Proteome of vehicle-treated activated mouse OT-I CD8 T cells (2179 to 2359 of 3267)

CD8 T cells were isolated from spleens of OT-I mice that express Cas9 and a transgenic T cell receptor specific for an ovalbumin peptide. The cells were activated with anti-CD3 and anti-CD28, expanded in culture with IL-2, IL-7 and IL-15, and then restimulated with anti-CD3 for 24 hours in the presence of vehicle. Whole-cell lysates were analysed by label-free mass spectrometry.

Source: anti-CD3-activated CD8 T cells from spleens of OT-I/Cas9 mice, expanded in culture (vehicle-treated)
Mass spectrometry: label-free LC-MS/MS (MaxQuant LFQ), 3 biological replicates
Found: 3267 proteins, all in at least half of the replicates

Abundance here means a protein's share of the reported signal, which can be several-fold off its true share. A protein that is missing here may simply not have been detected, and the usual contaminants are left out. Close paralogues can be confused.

| Rank | Gene | Protein id | Protein name | Amount (ppm) |
| --- | --- | --- | --- | --- |
| 2179 | Exoc8 | Q6PGF7 | Exocyst complex component 8 | 47 |
| 2180 | Uprt | B1AVZ0 | Uracil phosphoribosyltransferase homolog | 47 |
| 2181 | Parvg | Q9ERD8 | Gamma-parvin | 47 |
| 2182 | Sars2 | Q9JJL8 | Serine--tRNA ligase, mitochondrial | 47 |
| 2183 | Unc13d | B2RUP2 | Protein unc-13 homolog D | 47 |
| 2184 | Tiprl | Q8BH58 | TIP41-like protein | 47 |
| 2185 | Vti1b | O88384 | Vesicle transport through interaction with t-SNAREs homolog 1B | 47 |
| 2186 | Gclm | O09172 | Glutamate--cysteine ligase regulatory subunit | 47 |
| 2187 | Cdc73 | Q8JZM7 | Parafibromin | 47 |
| 2188 | Plekha2 | Q9ERS5 | Pleckstrin homology domain-containing family A member 2 | 47 |
| 2189 | Hpcal1/Hpca | P62748 | Hippocalcin-like protein 1 | 47 |
| 2190 | Bcor | Q8CGN4 | BCL-6 corepressor | 47 |
| 2191 | Syap1 | Q9D5V6 | Synapse-associated protein 1 | 47 |
| 2192 | Prrc1 | Q3UPH1 | Protein PRRC1 | 47 |
| 2193 | Bcl10 | Q9Z0H7 | B-cell lymphoma/leukemia 10 | 47 |
| 2194 | Mepce | Q8K3A9 | 7SK snRNA methylphosphate capping enzyme | 47 |
| 2195 | Ap3d1 | O54774 | AP-3 complex subunit delta-1 | 47 |
| 2196 | Vcl | Q64727 | Vinculin | 47 |
| 2197 | Hibadh | Q99L13 | 3-hydroxyisobutyrate dehydrogenase, mitochondrial | 47 |
| 2198 | Phpt1 | Q9DAK9 | 14 kDa phosphohistidine phosphatase | 46 |
| 2199 | Fxyd5 | P97808 | FXYD domain-containing ion transport regulator 5 | 46 |
| 2200 | Akap1 | O08715 | A-kinase anchor protein 1, mitochondrial | 46 |
| 2201 | Chm | Q9QXG2 | Rab proteins geranylgeranyltransferase component A 1 | 46 |
| 2202 | Timm9 | Q9WV98 | Mitochondrial import inner membrane translocase subunit Tim9 | 46 |
| 2203 | Rock1 | P70335 | Rho-associated protein kinase 1 | 46 |
| 2204 | Suox | Q8R086 | Sulfite oxidase, mitochondrial | 46 |
| 2205 | Tradd | Q3U0V2 | Tumor necrosis factor receptor type 1-associated DEATH domain protein | 46 |
| 2206 | Psme3ip1 | Q91WE2 | PSME3-interacting protein | 46 |
| 2207 | Trmt1 | Q3TX08 | tRNA (guanine(26)-N(2))-dimethyltransferase | 46 |
| 2208 | Crkl | P47941 | Crk-like protein | 46 |
| 2209 | Map2k3 | O09110 | Dual specificity mitogen-activated protein kinase kinase 3 | 46 |
| 2210 | Gmpr2 | Q99L27 | GMP reductase 2 | 46 |
| 2211 | Pom121 | Q8K3Z9 | Nuclear envelope pore membrane protein POM 121 | 46 |
| 2212 | Tsnax | Q9QZE7 | Translin-associated protein X | 46 |
| 2213 | Ube2a | Q9Z255 | Ubiquitin-conjugating enzyme E2 A | 46 |
| 2214 | Mrpl13 | Q9D1P0 | Large ribosomal subunit protein uL13m | 46 |
| 2215 | Kat7 | Q5SVQ0 | Histone acetyltransferase KAT7 | 46 |
| 2216 | Serpinb6 | Q60854 | Serpin B6 | 46 |
| 2217 | Utp6 | Q8VCY6 | U3 small nucleolar RNA-associated protein 6 homolog | 46 |
| 2218 | Mrpl58 | Q8R035 | Large ribosomal subunit protein mL62 | 46 |
| 2219 | Vps29 | Q9QZ88 | Vacuolar protein sorting-associated protein 29 | 46 |
| 2220 | Taf10 | Q8K0H5 | Transcription initiation factor TFIID subunit 10 | 45 |
| 2221 | Cbr1 | P48758 | Carbonyl reductase [NADPH] 1 | 45 |
| 2222 | Ndufv2 | Q9D6J6 | NADH dehydrogenase [ubiquinone] flavoprotein 2, mitochondrial | 45 |
| 2223 | Nubp2 | Q9R061 | Cytosolic Fe-S cluster assembly factor NUBP2 | 45 |
| 2224 | Babam1 | Q3UI43 | BRISC and BRCA1-A complex member 1 | 45 |
| 2225 | Rfc2 | Q9WUK4 | Replication factor C subunit 2 | 45 |
| 2226 | Mrps35 | Q8BJZ4 | Small ribosomal subunit protein mS35 | 45 |
| 2227 | Wtap | Q9ER69 | Pre-mRNA-splicing regulator WTAP | 45 |
| 2228 | Pole3 | Q9JKP7 | DNA polymerase epsilon subunit 3 | 45 |
| 2229 | Pafah1b2 | Q61206 | Platelet-activating factor acetylhydrolase IB subunit alpha2 | 45 |
| 2230 | Ctsb | P10605 | Cathepsin B | 45 |
| 2231 | Eed | Q921E6 | Polycomb protein EED | 45 |
| 2232 | Ccs | Q9WU84 | Copper chaperone for superoxide dismutase | 45 |
| 2233 | Grsf1 | Q8C5Q4 | G-rich sequence factor 1 | 45 |
| 2234 | Twf1 | Q91YR1 | Twinfilin-1 | 45 |
| 2235 | Rsl24d1 | Q99L28 | Probable ribosome biogenesis protein RLP24 | 45 |
| 2236 | Icam1 | P13597 | Intercellular adhesion molecule 1 | 45 |
| 2237 | Stub1 | Q9WUD1 | E3 ubiquitin-protein ligase CHIP | 45 |
| 2238 | Ldlr | P35951 | Low-density lipoprotein receptor | 45 |
| 2239 | Slamf7 | Q8BHK6 | SLAM family member 7 | 45 |
| 2240 | Zwint | Q9CQU5 | Outer kinetochore KNL1 complex subunit ZWINT | 45 |
| 2241 | Taok3 | Q8BYC6 | Serine/threonine-protein kinase TAO3 | 45 |
| 2242 | Rnf181 | Q9CY62 | E3 ubiquitin-protein ligase RNF181 | 45 |
| 2243 | Wdr75 | Q3U821 | WD repeat-containing protein 75 | 45 |
| 2244 | Fpgs | P48760 | Folylpolyglutamate synthase, mitochondrial | 45 |
| 2245 | Gale | Q8R059 | UDP-glucose 4-epimerase | 45 |
| 2246 | Msi2/Msi1 | Q920Q6 | RNA-binding protein Musashi homolog 2 | 44 |
| 2247 | Mdp1 | Q9D967 | Magnesium-dependent phosphatase 1 | 44 |
| 2248 | Emc1 | Q8C7X2 | ER membrane protein complex subunit 1 | 44 |
| 2249 | Tax1bp1 | Q3UKC1 | Tax1-binding protein 1 homolog | 44 |
| 2250 | Otud4 | B2RRE7 | OTU domain-containing protein 4 | 44 |
| 2251 | Cog4 | Q8R1U1 | Conserved oligomeric Golgi complex subunit 4 | 44 |
| 2252 | Znf830 | Q8R1N0 | Zinc finger protein 830 | 44 |
| 2253 | Hmmr | Q00547 | Hyaluronan mediated motility receptor | 44 |
| 2254 | Glyr1 | Q922P9 | Cytokine-like nuclear factor N-PAC | 44 |
| 2255 | Cdk9 | Q99J95 | Cyclin-dependent kinase 9 | 44 |
| 2256 | Gnl3l | Q6PGG6 | Guanine nucleotide-binding protein-like 3-like protein | 44 |
| 2257 | Wapl | Q65Z40 | Wings apart-like protein homolog | 44 |
| 2258 | Paat | Q9D2Q3 | ATPase PAAT | 44 |
| 2259 | Fhod1 | Q6P9Q4 | FH1/FH2 domain-containing protein 1 | 44 |
| 2260 | Pclaf | Q9CQX4 | PCNA-associated factor | 44 |
| 2261 | Trip12 | G5E870 | E3 ubiquitin-protein ligase TRIP12 | 44 |
| 2262 | Ikzf3 | O08900 | Zinc finger protein Aiolos | 44 |
| 2263 | Med15 | Q924H2 | Mediator of RNA polymerase II transcription subunit 15 | 44 |
| 2264 | Gsk3a | Q2NL51 | Glycogen synthase kinase-3 alpha | 44 |
| 2265 | Utp3 | Q9JI13 | Something about silencing protein 10 | 44 |
| 2266 | Polr1h | Q791N7 | DNA-directed RNA polymerase I subunit RPA12 | 44 |
| 2267 | Pafah1b3 | Q61205 | Platelet-activating factor acetylhydrolase IB subunit alpha1 | 44 |
| 2268 | Lsm3 | P62311 | U6 snRNA-associated Sm-like protein LSm3 | 44 |
| 2269 | Ndufs8 | Q8K3J1 | NADH dehydrogenase [ubiquinone] iron-sulfur protein 8, mitochondrial | 43 |
| 2270 | Smyd5 | Q3TYX3 | Protein-lysine N-trimethyltransferase SMYD5 | 43 |
| 2271 | Pik3r1 | P26450 | Phosphatidylinositol 3-kinase regulatory subunit alpha | 43 |
| 2272 | Git2 | Q9JLQ2 | ARF GTPase-activating protein GIT2 | 43 |
| 2273 | Nmd3 | Q99L48 | 60S ribosomal export protein NMD3 | 43 |
| 2274 | Zc3h4 | Q6ZPZ3 | Zinc finger CCCH domain-containing protein 4 | 43 |
| 2275 | Dctn6 | Q9WUB4 | Dynactin subunit 6 | 43 |
| 2276 | Kti12 | Q9D1R2 | Protein KTI12 homolog | 43 |
| 2277 | Dvl2 | Q60838 | Segment polarity protein dishevelled homolog DVL-2 | 43 |
| 2278 | Dhx29 | Q6PGC1 | ATP-dependent RNA helicase DHX29 | 43 |
| 2279 | Eif2b1 | Q99LC8 | Translation initiation factor eIF2B subunit alpha | 43 |
| 2280 | Colgalt1 | Q8K297 | Procollagen galactosyltransferase 1 | 43 |
| 2281 | Rps19bp1 | Q8C6B9 | Active regulator of SIRT1 | 43 |
| 2282 | Galnt2 | Q6PB93 | Polypeptide N-acetylgalactosaminyltransferase 2 | 43 |
| 2283 | Yrdc | Q3U5F4 | Threonylcarbamoyl-AMP synthase | 43 |
| 2284 | Gbp5 | Q8CFB4 | Guanylate-binding protein 5 | 43 |
| 2285 | Rbm34 | Q8C5L7 | RNA-binding protein 34 | 43 |
| 2286 | Thoc6 | Q5U4D9 | THO complex subunit 6 homolog | 43 |
| 2287 | Lsm12 | Q9D0R8 | Protein LSM12 | 43 |
| 2288 | Ndufb8 | Q9D6J5 | NADH dehydrogenase [ubiquinone] 1 beta subcomplex subunit 8, mitochondrial | 43 |
| 2289 | Cks1b | P61025 | Cyclin-dependent kinases regulatory subunit 1 | 43 |
| 2290 | Crot | Q9DC50 | Peroxisomal carnitine O-octanoyltransferase | 43 |
| 2291 | Dpm1 | O70152 | Dolichol-phosphate mannosyltransferase subunit 1 | 43 |
| 2292 | Mrps16 | Q9CPX7 | Small ribosomal subunit protein bS16m | 42 |
| 2293 | Eif4g3 | Q80XI3 | Eukaryotic translation initiation factor 4 gamma 3 | 42 |
| 2294 | Pum2 | Q80U58 | Pumilio homolog 2 | 42 |
| 2295 | Hexb | P20060 | Beta-hexosaminidase subunit beta | 42 |
| 2296 | Hsd17b7 | O88736 | 3-keto-steroid reductase/17-beta-hydroxysteroid dehydrogenase 7 | 42 |
| 2297 | Larp4b | Q6A0A2 | La-related protein 4B | 42 |
| 2298 | Sap30bp | Q02614 | SAP30-binding protein | 42 |
| 2299 | Dtx3l | Q3UIR3 | E3 ubiquitin-protein ligase DTX3L | 42 |
| 2300 | Cwf19l1 | Q8CI33 | CWF19-like protein 1 | 42 |
| 2301 | Comtd1 | Q8BIG7 | Catechol O-methyltransferase domain-containing protein 1 | 42 |
| 2302 | Alad | P10518 | Delta-aminolevulinic acid dehydratase | 42 |
| 2303 | Mrpl40 | Q9Z2Q5 | Large ribosomal subunit protein mL40 | 42 |
| 2304 | Nol11 | Q8BJW5 | Nucleolar protein 11 | 42 |
| 2305 | Gga1 | Q8R0H9 | ADP-ribosylation factor-binding protein GGA1 | 42 |
| 2306 | Sbno1 | Q689Z5 | Protein strawberry notch homolog 1 | 42 |
| 2307 | Srek1 | Q8BZX4 | Splicing regulatory glutamine/lysine-rich protein 1 | 42 |
| 2308 | Eloa | Q8CB77 | Elongin-A | 42 |
| 2309 | Lage3 | Q9CR70 | EKC/KEOPS complex subunit Lage3 | 42 |
| 2310 | Helb | Q6NVF4 | DNA helicase B | 42 |
| 2311 | Degs1 | O09005 | Sphingolipid delta(4)-desaturase DES1 | 42 |
| 2312 | Chrac1 | Q9JKP8 | Chromatin accessibility complex protein 1 | 42 |
| 2313 | Zfp36l2 | P23949 | mRNA decay activator protein ZFP36L2 | 42 |
| 2314 | Scaf4 | Q7TSH6 | SR-related and CTD-associated factor 4 | 42 |
| 2315 | Parn | Q8VDG3 | Poly(A)-specific ribonuclease PARN | 42 |
| 2316 | Nepro | Q8R2U2 | Nucleolus and neural progenitor protein | 42 |
| 2317 | Dnajc11 | Q5U458 | DnaJ homolog subfamily C member 11 | 42 |
| 2318 | Gnpda1 | O88958 | Glucosamine-6-phosphate deaminase 1 | 42 |
| 2319 | Mrpl28 | Q9D1B9 | Large ribosomal subunit protein bL28m | 42 |
| 2320 | Rpap3 | Q9D706 | RNA polymerase II-associated protein 3 | 42 |
| 2321 | Tmem214 | Q8BM55 | Transmembrane protein 214 | 41 |
| 2322 | Nol12 | Q8BG17 | Nucleolar protein 12 | 41 |
| 2323 | Prkcq | Q02111 | Protein kinase C theta type | 41 |
| 2324 | Ensa | P60840 | Alpha-endosulfine | 41 |
| 2325 | Preb | Q9WUQ2 | Guanine nucleotide-exchange factor SEC12 | 41 |
| 2326 | Tbl2 | Q9R099 | Transducin beta-like protein 2 | 41 |
| 2327 | Ap1b1 | O35643 | AP-1 complex subunit beta-1 | 41 |
| 2328 | Decr1 | Q9CQ62 | 2,4-dienoyl-CoA reductase [(3E)-enoyl-CoA-producing], mitochondrial | 41 |
| 2329 | Ugp2 | Q91ZJ5 | UTP--glucose-1-phosphate uridylyltransferase | 41 |
| 2330 | Ppil2 | Q9D787 | RING-type E3 ubiquitin-protein ligase PPIL2 | 41 |
| 2331 | Batf3 | Q9D275 | Basic leucine zipper transcriptional factor ATF-like 3 | 41 |
| 2332 | Uba5 | Q8VE47 | Ubiquitin-like modifier-activating enzyme 5 | 41 |
| 2333 | Plod2 | Q9R0B9 | Procollagen-lysine,2-oxoglutarate 5-dioxygenase 2 | 41 |
| 2334 | Nefh | P19246 | Neurofilament heavy polypeptide | 41 |
| 2335 | Rilpl2 | Q99LE1 | RILP-like protein 2 | 41 |
| 2336 | Gtf2b | P62915 | Transcription initiation factor IIB | 41 |
| 2337 | Apeh | Q8R146 | Acylamino-acid-releasing enzyme | 41 |
| 2338 | Tsg101 | Q61187 | Tumor susceptibility gene 101 protein | 41 |
| 2339 | Pih1d1 | Q9CQJ2 | PIH1 domain-containing protein 1 | 41 |
| 2340 | Lrrc40 | Q9CRC8 | Leucine-rich repeat-containing protein 40 | 41 |
| 2341 | Ndufs7 | Q9DC70 | NADH dehydrogenase [ubiquinone] iron-sulfur protein 7, mitochondrial | 41 |
| 2342 | Mettl16 | Q9CQG2 | RNA N(6)-adenosine-methyltransferase METTL16 | 41 |
| 2343 | Emc3 | Q99KI3 | ER membrane protein complex subunit 3 | 41 |
| 2344 | Map2k2 | Q63932 | Dual specificity mitogen-activated protein kinase kinase 2 | 41 |
| 2345 | Nup37 | Q9CWU9 | Nucleoporin Nup37 | 41 |
| 2346 | Ndufb9 | Q9CQJ8 | NADH dehydrogenase [ubiquinone] 1 beta subcomplex subunit 9 | 41 |
| 2347 | Pecr | Q99MZ7 | Peroxisomal trans-2-enoyl-CoA reductase | 41 |
| 2348 | Lpp | Q8BFW7 | Lipoma-preferred partner homolog | 41 |
| 2349 | Cth | Q8VCN5 | Cystathionine gamma-lyase | 41 |
| 2350 | Cwc27 | Q3TKY6 | Spliceosome-associated protein CWC27 homolog | 41 |
| 2351 | LRWD1 | Q8BUI3 | Leucine-rich repeat and WD repeat-containing protein 1 | 41 |
| 2352 | Ndc1 | Q8VCB1 | Nucleoporin NDC1 | 40 |
| 2353 | Timm10 | P62073 | Mitochondrial import inner membrane translocase subunit Tim10 | 40 |
| 2354 | Plekho2 | Q8K124 | Pleckstrin homology domain-containing family O member 2 | 40 |
| 2355 | Nol7 | Q9D7Z3 | U3 small nucleolar RNA-associated protein NOL7 | 40 |
| 2356 | Atp6v0d1 | P51863 | V-type proton ATPase subunit d 1 | 40 |
| 2357 | Usp9x | P70398 | Ubiquitin carboxyl-terminal hydrolase 9X | 40 |
| 2358 | Ttc39c | Q8VE09 | Tetratricopeptide repeat protein 39C | 40 |
| 2359 | Bcl2l13 | P59017 | Bcl-2-like protein 13 | 40 |